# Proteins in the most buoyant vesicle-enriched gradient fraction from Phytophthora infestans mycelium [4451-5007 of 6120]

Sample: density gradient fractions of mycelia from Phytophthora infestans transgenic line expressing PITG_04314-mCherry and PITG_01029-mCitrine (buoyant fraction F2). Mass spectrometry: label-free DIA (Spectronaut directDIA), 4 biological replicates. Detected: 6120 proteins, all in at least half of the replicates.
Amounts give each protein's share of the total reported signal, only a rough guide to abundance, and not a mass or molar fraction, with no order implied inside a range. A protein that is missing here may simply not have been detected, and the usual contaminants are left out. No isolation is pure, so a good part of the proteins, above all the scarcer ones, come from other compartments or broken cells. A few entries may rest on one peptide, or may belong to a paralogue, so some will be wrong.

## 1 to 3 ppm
exonuclease, putative (PITG_00032); DNA-directed RNA polymerase III subunit RPC6, putative (PITG_00051); monovalent Cation:Proton Antiporter-2 (CPA2) family (PITG_00082); pre-mRNA-splicing factor cwc2, putative (PITG_00088); COP9 signalosome complex subunit 3, putative (PITG_00134); nuclear migration protein nudC-like protein (PITG_00143); conserved hypothetical protein (PITG_00171); conserved hypothetical protein (PITG_00180); conserved hypothetical protein (PITG_00182); general transcription factor IIH subunit, putative (PITG_00220); protein-L-isoaspartate(D-aspartate) O-methyltransferase, putative (PITG_00238); formyl-coenzyme A transferase, putative (PITG_00287); phosphatidylinositol-4-phosphate-5-kinase (PI-PIPK-B) (PITG_00330); conserved hypothetical protein (PITG_00336); conserved hypothetical protein (PITG_00338); conserved hypothetical protein (PITG_00349); serine protease family S33, putative (PITG_00394); conserved hypothetical protein (PITG_00403).
serine/threonine-protein kinase (PITG_00407); conserved hypothetical protein (PITG_00418); conserved hypothetical protein (PITG_00479); formate-tetrahydrofolate ligase (PITG_00543); conserved hypothetical protein (PITG_00577); conserved hypothetical protein (PITG_00630); conserved hypothetical protein (PITG_00641); conserved hypothetical protein (PITG_00649); conserved hypothetical protein (PITG_00658); conserved hypothetical protein (PITG_00669); conserved hypothetical protein (PITG_00683); isoamyl acetate-hydrolyzing esterase, putative (PITG_00712); acetyl-coenzyme A synthetase (PITG_00721); aspartyl protease family A22B, putative (PITG_00733); 3'5'-cyclic nucleotide phosphodiesterase, putative (PITG_00845); hypothetical protein (PITG_00849); conserved hypothetical protein (PITG_00947); condensin-2 complex subunit D3, putative (PITG_00966).
UDP-N-acetylglucosamine-peptide N-acetylglucosaminyltransferase 110 kDa subunit, putative (PITG_00983); conserved hypothetical protein (PITG_01003); DNA repair protein RAD50, putative (PITG_01044); Amino Acid-Polyamine-Organocation (APC) Family (PITG_01053); ubiquitin thioesterase otubain (PITG_01104); conserved hypothetical protein (PITG_01108); Mitochondrial Carrier (MC) Family (PITG_01114); conserved hypothetical protein (PITG_01115); palmitoyltransferase, putative (PITG_01173); conserved hypothetical protein (PITG_01183); aspartate aminotransferase, putative (PITG_01188); mitogen-activated protein kinase, putative (PITG_01203); Drug/Metabolite Transporter (DMT) Superfamily (PITG_01222); conserved hypothetical protein (PITG_01251); conserved hypothetical protein (PITG_01265); PITG_01291; conserved hypothetical protein (PITG_01324); conserved hypothetical protein (PITG_01337).
conserved hypothetical protein (PITG_01340); palmitoyltransferase, putative (PITG_01367); conserved hypothetical protein (PITG_01405); conserved hypothetical protein (PITG_01406); coronin-like protein (PITG_01425); GPI ethanolamine phosphate transferase, putative (PITG_01451); beta-mannosidase, putative (PITG_01471); conserved hypothetical protein (PITG_01510); conserved hypothetical protein (PITG_01516); Zinc (Zn2)-Iron (Fe2) Permease (ZIP) Family (PITG_01523); conserved hypothetical protein (PITG_01527); conserved hypothetical protein (PITG_01577); Small Conductance Mechanosensitive Ion Channel (MscS) Family (PITG_01639); conserved hypothetical protein (PITG_01678); conserved hypothetical protein (PITG_01744); NEDD4-like ubiquitin ligase, putative (PITG_01745); heterogeneous nuclear ribonucleoprotein A1, putative (PITG_01781); tRNA (guanine-N(7)-)-methyltransferase, putative (PITG_01813).
dual specificity phosphatase, putative (PITG_01849); transmembrane protein, putative (PITG_01860); conserved hypothetical protein (PITG_01873); conserved hypothetical protein (PITG_01896); ubiquitin-specific protease, putative (PITG_01920); glyceraldehyde-3-phosphate dehydrogenase (PITG_01938); DNA repair protein, putative (PITG_01975); dysferlin-like protein (PITG_02021); conserved hypothetical protein (PITG_02044); glutamine amidotransferase subunit pdxT, putative (PITG_02136); conserved hypothetical protein (PITG_02195); conserved hypothetical protein (PITG_02202); protein phosphatase, putative (PITG_02292); conserved hypothetical protein (PITG_02320); conserved hypothetical protein (PITG_02322); exonuclease, putative (PITG_02337); conserved hypothetical protein (PITG_02418); conserved hypothetical protein (PITG_02439).
conserved hypothetical protein (PITG_02477); FAD synthetase, putative (PITG_02503); conserved hypothetical protein (PITG_02516); transcription initiation factor TFIID subunit 1, putative (PITG_02547); conserved hypothetical protein (PITG_02553); Major Facilitator Superfamily (MFS) (PITG_02556); conserved hypothetical protein (PITG_02559); condensin-2 complex subunit G2, putative (PITG_02566); conserved hypothetical protein (PITG_02571); conserved hypothetical protein (PITG_02592); conserved hypothetical protein (PITG_02635); conserved hypothetical protein (PITG_02667); serine protease, putative (PITG_02708); conserved hypothetical protein (PITG_02716); conserved hypothetical protein (PITG_02764); E3 ubiquitin ligase, putative (PITG_02789); conserved hypothetical protein (PITG_02806); conserved hypothetical protein (PITG_02885).
conserved hypothetical protein (PITG_02889); conserved hypothetical protein (PITG_02996); triosephosphate isomerase (PITG_03078); conserved hypothetical protein (PITG_03085); conserved hypothetical protein (PITG_03110); glycoside hydrolase, putative (PITG_03136); geranylgeranyl transferase type-2 subunit beta (PITG_03219); double stranded RNA binding, putative (PITG_03262); elongation factor P, putative (PITG_03274); conserved hypothetical protein (PITG_03318); prolyl-tRNA synthetase, putative (PITG_03322); integrator complex subunit, putative (PITG_03323); conserved hypothetical protein (PITG_03330); conserved hypothetical protein (PITG_03341); conserved hypothetical protein (PITG_03355); conserved hypothetical protein (PITG_03370); conserved hypothetical protein (PITG_03375); conserved hypothetical protein (PITG_03385).
conserved hypothetical protein (PITG_03386); conserved hypothetical protein (PITG_03402); conserved hypothetical protein (PITG_03422); conserved hypothetical protein (PITG_03446); conserved hypothetical protein (PITG_03474); myosin-like protein (PITG_03491); conserved hypothetical protein (PITG_03524); inositol hexakisphosphate and diphosphoinositol-pentakisphosphate kinase, putative (PITG_03590); conserved oligomeric Golgi complex subunit, putative (PITG_03606); conserved hypothetical protein (PITG_03609); conserved hypothetical protein (PITG_03650); bifunctional folD protein (PITG_03681); conserved hypothetical protein (PITG_03702); conserved hypothetical protein (PITG_03746); endomembrane protein 70-like protein, putative (PITG_03840); HECT E3 ubiquitin ligase, putative (PITG_03860); actin-like protein (PITG_03874); conserved hypothetical protein (PITG_03879).
thioredoxin-like protein (PITG_03911); acetyltransferase (GNAT) family, putative (PITG_03971); transcription initiation factor TFIID subunit 6, putative (PITG_03978); conserved hypothetical protein (PITG_03990); conserved hypothetical protein (PITG_04028); putative extracellular dioxygenase (PITG_04071); avrblb2 family secreted RxLR effector peptide protein, putative (PITG_04090); conserved hypothetical protein (PITG_04104); conserved hypothetical protein (PITG_04105); glycoside hydrolase, putative (PITG_04158); conserved hypothetical protein (PITG_04229); conserved hypothetical protein (PITG_04315); secreted RxLR effector peptide protein, putative (PITG_04339); conserved hypothetical protein (PITG_04479); conserved hypothetical protein (PITG_04481); conserved hypothetical protein (PITG_04497); DNA replication licensing factor mcm4, putative (PITG_04527); conserved hypothetical protein (PITG_04546).
conserved hypothetical protein (PITG_04573); conserved hypothetical protein (PITG_04579); conserved hypothetical protein (PITG_04582); conserved hypothetical protein (PITG_04662); polysaccharide lyase, putative (PITG_04668); transient receptor potential Ca2 channel (TRP-CC) family protein (PITG_04700); conserved hypothetical protein (PITG_04717); Crinkler (CRN) family protein (PITG_04749); conserved hypothetical protein (PITG_04820); Equilibrative Nucleoside Transporter (ENT) Family (PITG_04880); conserved hypothetical protein (PITG_04908); alanyl-tRNA synthetase, putative (PITG_04918); conserved hypothetical protein (PITG_04949); conserved hypothetical protein (PITG_05012); conserved hypothetical protein (PITG_05075); conserved hypothetical protein (PITG_05103); conserved hypothetical protein (PITG_05286); conserved hypothetical protein (PITG_05293).
conserved hypothetical protein (PITG_05294); transcriptional adapter 2-alpha, putative (PITG_05317); protein phosphatase 2C, putative (PITG_05381); conserved hypothetical protein (PITG_05392); conserved hypothetical protein (PITG_05411); DNA-dependent protein kinase catalytic subunit, putative (PITG_05423); STIP-like protein (PITG_05433); protease inhibitor Epi6 (PITG_05440); pyridoxal-dependent decarboxylase, putative (PITG_05446); conserved hypothetical protein (PITG_05467); Mitochondrial Carrier (MC) Family (PITG_05511); ubiquitin-specific protease, putative (PITG_05523); conserved hypothetical protein (PITG_05532); conserved hypothetical protein (PITG_05559); conserved hypothetical protein (PITG_05565); conserved hypothetical protein (PITG_05589); phosphatidylinositol-3-phosphate 5-kinase (PITG_05644); conserved hypothetical protein (PITG_05764).
conserved hypothetical protein (PITG_05772); conserved hypothetical protein (PITG_05804); conserved hypothetical protein (PITG_05818); delta-1-pyrroline-5-carboxylate synthetase, putative (PITG_05832); Cullin family protein, putative (PITG_06199); protein kinase, putative (PITG_06223); carbohydrate-binding protein, putative (PITG_06227); conserved hypothetical protein (PITG_06258); beta-catenin-like protein (PITG_06283); conserved hypothetical protein (PITG_06304); conserved hypothetical protein (PITG_06329); putative GPI-anchored serine-rich elicitin INL3b-like protein (PITG_06373); conserved hypothetical protein (PITG_06409); conserved hypothetical protein (PITG_06425); conserved hypothetical protein (PITG_06539); conserved hypothetical protein (PITG_06614); cell division cycle protein 48 (PITG_06700); acyl-CoA dehydrogenase/oxidase (PITG_06755).
conserved hypothetical protein (PITG_06757); conserved hypothetical protein (PITG_06758); conserved hypothetical protein (PITG_06780); conserved hypothetical protein (PITG_06792); conserved hypothetical protein (PITG_06841); cytosolic endo-beta-N-acetylglucosaminidase, putative (PITG_06864); myosin-like protein (PITG_06887); conserved hypothetical protein (PITG_07009); conserved hypothetical protein (PITG_07058); ubiquitin-conjugating enzyme E2, putative (PITG_07061); conserved hypothetical protein (PITG_07176); histone acetyltransferase, putative (PITG_07302); conserved hypothetical protein (PITG_07335); conserved hypothetical protein (PITG_07338); crinkler (CRN) family protein, putative (PITG_07363); DNA replication licensing factor MCM5 (PITG_07399); conserved hypothetical protein (PITG_07523); tubulin-specific chaperone E, putative (PITG_07628).
UDP-galactose translocator, putative (PITG_07645); conserved hypothetical protein (PITG_07686); conserved hypothetical protein (PITG_07882); conserved hypothetical protein (PITG_07890); PLAC8 family protein (PITG_07921); conserved hypothetical protein (PITG_07937); secreted RxLR effector peptide protein, putative (PITG_07947); conserved hypothetical protein (PITG_07956); protein kinase, putative (PITG_07978); conserved hypothetical protein (PITG_08040); conserved hypothetical protein (PITG_08160); conserved hypothetical protein (PITG_08185); conserved hypothetical protein (PITG_08186); conserved hypothetical protein (PITG_08330); valyl-tRNA synthetase (PITG_08369); conserved hypothetical protein (PITG_08375); conserved hypothetical protein (PITG_08388); dual specificity tyrosine-phosphorylation-regulated kinase, putative (PITG_08572).
conserved hypothetical protein (PITG_08585); carbohydrate esterase, putative (PITG_08590); conserved hypothetical protein (PITG_08597); conserved hypothetical protein (PITG_08672); conserved hypothetical protein (PITG_08736); conserved hypothetical protein (PITG_08762); RNA binding protein, putative (PITG_08765); conserved hypothetical protein (PITG_08817); ribonuclease 3, putative (PITG_08831); mannitol dehydrogenase, putative (PITG_08843); protein kinase, putative (PITG_08888); conserved hypothetical protein (PITG_09021); conserved hypothetical protein (PITG_09072); protease inhibitor EpiC2B (PITG_09173); conserved hypothetical protein (PITG_09222); AMP deaminase 2 (PITG_09273); conserved hypothetical protein (PITG_09298); crinkler (CRN) family protein (PITG_09324).
aquaporin, putative (PITG_09350); cGMP-dependent protein kinase, putative (PITG_09375); conserved hypothetical protein (PITG_09378); aquaporin, putative (PITG_09383); ATP-binding Cassette (ABC) Superfamily (PITG_09477); transmembrane protein, putative (PITG_09527); hypothetical protein (PITG_09539); 2OG-Fe(II) oxygenase superfamily protein (PITG_09599); RXLR effector family protein, putative (PITG_09660); protein kinase, putative (PITG_09664); mitotic checkpoint protein, putative (PITG_09827); 2Fe-2S ferredoxin, putative (PITG_09900); conserved hypothetical protein (PITG_09922); conserved hypothetical protein (PITG_09936); conserved hypothetical protein (PITG_09988); dolichyldiphosphatase, putative (PITG_09990); conserved hypothetical protein (PITG_09992); conserved hypothetical protein (PITG_10085).
exportin-T, putative (PITG_10105); NAD-dependent histone deacetylase sir2-like protein (PITG_10164); WD domain-containing protein, putative (PITG_10200); myosin heavy chain kinase, putative (PITG_10239); asparaginase, putative (PITG_10270); pre-mRNA branch site protein p14, putative (PITG_10282); conserved hypothetical protein (PITG_10313); conserved hypothetical protein (PITG_10325); conserved hypothetical protein (PITG_10331); nitric oxide synthase-interacting protein, putative (PITG_10394); conserved hypothetical protein (PITG_10487); conserved hypothetical protein (PITG_10594); transmembrane protein, putative (PITG_10721); conserved hypothetical protein (PITG_10726); conserved hypothetical protein (PITG_10735); lysocardiolipin acyltransferase, putative (PITG_10763); sister chromatid cohesion protein PDS5 (PITG_10801); U1 small nuclear ribonucleoprotein C, putative (PITG_10871).
proton myo-inositol cotransporter, putative (PITG_10890); probable adenosine deaminase, putative (PITG_10903); conserved hypothetical protein (PITG_11020); conserved hypothetical protein (PITG_11057); conserved hypothetical protein (PITG_11088); conserved hypothetical protein (PITG_11179); conserved hypothetical protein (PITG_11202); conserved hypothetical protein (PITG_11221); conserved hypothetical protein (PITG_11250); heat shock protein 70 (PITG_11252); histone demethylase, putative (PITG_11272); long-chain-fatty-acid-CoA ligase, putative (PITG_11274); ubiquitin-specific protease, putative (PITG_11431); HECT E3 ubiquitin ligase, putative (PITG_11461); Amino Acid-Polyamine-Organocation (APC) Family (PITG_11471); conserved hypothetical protein (PITG_11530); conserved hypothetical protein (PITG_11565); serine protease family S33, putative (PITG_11573).
conserved hypothetical protein (PITG_11720); eukaryotic translation initiation factor 2-alpha kinase, putative (PITG_11728); conserved hypothetical protein (PITG_11759); conserved hypothetical protein (PITG_11768); ATP-dependent RNA helicase SUPV3L1, putative (PITG_11795); conserved hypothetical protein (PITG_11861); conserved hypothetical protein (PITG_11887); DNA replication licensing factor MCM7 (PITG_11912); conserved hypothetical protein (PITG_11936); conserved hypothetical protein (PITG_11943); conserved hypothetical protein (PITG_11981); Crinkler (CRN) family protein (PITG_12094); conserved hypothetical protein (PITG_12111); conserved hypothetical protein (PITG_12118); F-box protein, putative (PITG_12128); myosin-like protein (PITG_12153); hypothetical protein (PITG_12238); conserved hypothetical protein (PITG_12239).
DIS3-like exonuclease 1, putative (PITG_12269); rRNA-processing protein, putative (PITG_12292); conserved hypothetical protein (PITG_12307); conserved hypothetical protein (PITG_12316); conserved hypothetical protein (PITG_12349); conserved hypothetical protein (PITG_12356); glycerol-3-phosphate acyltransferase, putative (PITG_12470); S-adenosyl-L-methionine-dependent methyltransferase mraW-like protein (PITG_12471); conserved hypothetical protein (PITG_12480); conserved hypothetical protein (PITG_12488); conserved hypothetical protein (PITG_12500); conserved hypothetical protein (PITG_12525); conserved hypothetical protein (PITG_12530); autophagy-related protein 7 (PITG_12537); conserved hypothetical protein (PITG_12550); conserved hypothetical protein (PITG_12573); conserved hypothetical protein (PITG_12661); dynein light chain 2B (PITG_12754).
DNA binding protein, putative (PITG_12760); conserved hypothetical protein (PITG_12794); hypothetical protein (PITG_12878); synaptic vesicle glycoprotein, putative (PITG_12983); conserved hypothetical protein (PITG_12995); Major Facilitator Superfamily (MFS) (PITG_12999); conserved hypothetical protein (PITG_13039); glycoside hydrolase, putative (PITG_13052); caltractin (PITG_13132); myb-like DNA-binding protein, putative (PITG_13133); Mitochondrial Carrier (MC) Family (PITG_13258); dolichyl pyrophosphate Glc1Man9GlcNAc2 alpha-1,3-glucosyltransferase, putative (PITG_13291); pre-mRNA-splicing factor ATP-dependent RNA helicase, putative (PITG_13313); conserved hypothetical protein (PITG_13329); conserved hypothetical protein (PITG_13378); conserved hypothetical protein (PITG_13386); tubulin-tyrosine ligase family, putative (PITG_13398); cystathionine beta-lyase (PITG_13402).
conserved hypothetical protein (PITG_13412); conserved hypothetical protein (PITG_13413); conserved hypothetical protein (PITG_13435); Major Facilitator Superfamily (MFS) (PITG_13473); conserved hypothetical protein (PITG_13493); secreted RxLR effector peptide protein, putative (PITG_13550); ATP-binding Cassette (ABC) Superfamily (PITG_13581); conserved hypothetical protein (PITG_13650); conserved hypothetical protein (PITG_13678); pre-mRNA-splicing factor ATP-dependent RNA helicase, putative (PITG_13687); crinkler (CRN) family protein, putative (PITG_13704); conserved hypothetical protein (PITG_13862); conserved hypothetical protein (PITG_13883); calcium-dependent protein kinase, putative (PITG_13934); conserved hypothetical protein (PITG_14002); conserved hypothetical protein (PITG_14043); histone-lysine N-methyltransferase, putative (PITG_14137); conserved hypothetical protein (PITG_14176).
conserved hypothetical protein (PITG_14221); conserved hypothetical protein (PITG_14249); transmembrane protein, putative (PITG_14269); malonyl CoA-acyl carrier protein transacylase, putative (PITG_14283); conserved hypothetical protein (PITG_14286); methylenetetrahydrofolate dehydrogenase (PITG_14325); secreted RxLR effector peptide protein, putative (PITG_14360); hypothetical protein (PITG_14442); protein kinase, putative (PITG_14463); conserved hypothetical protein (PITG_14483); Chloride Channel (ClC) Family (PITG_14561); lariat debranching enzyme B (PITG_14566); ubiquitin-conjugating enzyme E2, putative (PITG_14594); conserved hypothetical protein (PITG_14602); carbohydrate-binding protein, putative (PITG_14603); tubulin-specific chaperone C, putative (PITG_14614); GDP-L-fucose synthetase (PITG_14642); conserved hypothetical protein (PITG_14701).
conserved hypothetical protein (PITG_14915); conserved hypothetical protein (PITG_14922); conserved hypothetical protein (PITG_14943); conserved hypothetical protein (PITG_14973); ATP-binding Cassette (ABC) Superfamily (PITG_15006); GPI ethanolamine phosphate transferase, putative (PITG_15015); importin-like protein (PITG_15026); secreted RxLR effector peptide protein, putative (PITG_15039); DNA replication licensing factor MCM6, putative (PITG_15053); transmembrane protein, putative (PITG_15058); conserved hypothetical protein (PITG_15251); conserved hypothetical protein (PITG_15269); conserved hypothetical protein (PITG_15280); conserved hypothetical protein (PITG_15470); conserved hypothetical protein (PITG_15565); cytochrome b ascorbate-dependent protein, putative (PITG_15573); conserved hypothetical protein (PITG_15806); hypothetical protein (PITG_15836).
conserved hypothetical protein (PITG_15870); alpha (PITG_15882); serine protease family S54, putative (PITG_15889); conserved hypothetical protein (PITG_15927); secreted RxLR effector peptide protein, putative (PITG_15930); conserved hypothetical protein (PITG_16004); conserved hypothetical protein (PITG_16006); importin subunit alpha, putative (PITG_16009); conserved hypothetical protein (PITG_16013); conserved hypothetical protein (PITG_16038); D-isomer specific 2-hydroxyacid dehydrogenase, putative (PITG_16077); conserved hypothetical protein (PITG_16084); myb-like DNA-binding protein, putative (PITG_16114); conserved hypothetical protein (PITG_16121); Crinkler (CRN) family protein (PITG_16144); conserved hypothetical protein (PITG_16224); conserved hypothetical protein (PITG_16322); ribosomal RNA methyltransferase, putative (PITG_16337).
conserved hypothetical protein (PITG_16433); Crinkler (CRN) family protein (PITG_16592); metalloprotease family M67A, putative (PITG_16722); conserved hypothetical protein (PITG_16791); transglutaminase elicitor, putative (PITG_16953); conserved oligomeric Golgi complex subunit, putative (PITG_16969); conserved hypothetical protein (PITG_16974); thrombospondin-like protein (PITG_16981); conserved hypothetical protein (PITG_17106); conserved hypothetical protein (PITG_17110); conserved hypothetical protein (PITG_17112); conserved hypothetical protein (PITG_17161); conserved hypothetical protein (PITG_17166); leucine carboxyl methyltransferase, putative (PITG_17241); WD domain-containing protein, putative (PITG_17264); conserved hypothetical protein (PITG_17280); ATP-binding Cassette (ABC) Superfamily (PITG_17286); COP9 signalosome complex subunit, putative (PITG_17329).
pyridoxal kinase, putative (PITG_17330); WD domain-containing protein, putative (PITG_17354); conserved hypothetical protein (PITG_17403); conserved hypothetical protein (PITG_17405); Chromate Ion Transporter (CHR) Family (PITG_17499); conserved hypothetical protein (PITG_17664); conserved hypothetical protein (PITG_17690); conserved hypothetical protein (PITG_17723); conserved hypothetical protein (PITG_17740); 5-aminolevulinate synthase, putative (PITG_17790); Hypothetical protein (PITG_17829); protein kinase, putative (PITG_17840); condensin complex subunit 3, putative (PITG_17883); conserved hypothetical protein (PITG_17910); COP9 signalosome complex subunit 2 (PITG_17953); conserved hypothetical protein (PITG_17959); conserved hypothetical protein (PITG_17978); conserved hypothetical protein (PITG_17997).
3-hydroxyisobutyrate dehydrogenase, putative (PITG_17998); conserved hypothetical protein (PITG_18000); ribosome-recycling factor, putative (PITG_18018); conserved hypothetical protein (PITG_18024); conserved hypothetical protein (PITG_18046); phospholipase, putative (PITG_18070); conserved hypothetical protein (PITG_18071); conserved hypothetical protein (PITG_18075); conserved hypothetical protein (PITG_18102); Crinkler (CRN) family protein (PITG_18140); conserved hypothetical protein (PITG_18165); conserved hypothetical protein (PITG_18245); peptide chain release factor 1 (PITG_18251); serine protease, putative (PITG_18274); conserved hypothetical protein (PITG_18276); conserved hypothetical protein (PITG_18301); conserved hypothetical protein (PITG_18320); conserved hypothetical protein (PITG_18355).
conserved hypothetical protein (PITG_18380); conserved hypothetical protein (PITG_18384); pre-mRNA cleavage complex II protein Clp1, putative (PITG_18432); conserved hypothetical protein (PITG_18475); Crinkler (CRN) family protein (PITG_18547); replication factor C subunit, putative (PITG_18696); conserved hypothetical protein (PITG_18722); conserved hypothetical protein (PITG_18787); conserved hypothetical protein (PITG_18860); conserved hypothetical protein (PITG_18928); conserved hypothetical protein (PITG_19055); conserved hypothetical protein (PITG_19085); conserved hypothetical protein (PITG_19143); conserved hypothetical protein (PITG_19167); conserved hypothetical protein (PITG_19175); tubulin/FtsZ family protein, putative (PITG_19212); myb-like DNA-binding protein, putative (PITG_19362); Crinkler (CRN) family protein (PITG_19373).
conserved hypothetical protein (PITG_19402); conserved hypothetical protein (PITG_19418); conserved hypothetical protein (PITG_19470); conserved hypothetical protein (PITG_19530); Crinkler (CRN) family protein (PITG_19589); conserved hypothetical protein (PITG_19693); conserved hypothetical protein (PITG_19841); conserved hypothetical protein (PITG_19863); tRNA-dihydrouridine synthase, putative (PITG_19868); conserved hypothetical protein (PITG_20134); conserved hypothetical protein (PITG_20204); phosphatidylinositol N-acetylglucosaminyltransferase subunit C, putative (PITG_20211); carbohydrate esterase, putative (PITG_20223); conserved hypothetical protein (PITG_20249); proteasome assembly chaperone, putative (PITG_20266); methylenetetrahydrofolate reductase, putative (PITG_20272); carbohydrate-binding protein, putative (PITG_20289); ATP-dependent Clp protease ATP-binding subunit clpX, putative (PITG_20296).
elicitin-like protein (PITG_20414); glycoside hydrolase, putative (PITG_20520); protein enhancer of rudimentary (PITG_20746); conserved hypothetical protein (PITG_20762); RXLR effector family protein, putative (PITG_20922); mannosyl-oligosaccharide glucosidase, putative (PITG_21028); conserved hypothetical protein (PITG_21257); conserved hypothetical protein (PITG_21574); conserved hypothetical protein (PITG_22080); conserved hypothetical protein (PITG_22301); conserved hypothetical protein (PITG_22317); UDP-glucose 4-epimerase, putative (PITG_22319); conserved hypothetical protein (PITG_22328); conserved hypothetical protein (PITG_22431); peptidyl-prolyl cis-trans isomerase, putative (PITG_22684); conserved oligomeric Golgi complex subunit, putative (PITG_22763); NPP1-like protein (PITG_23076).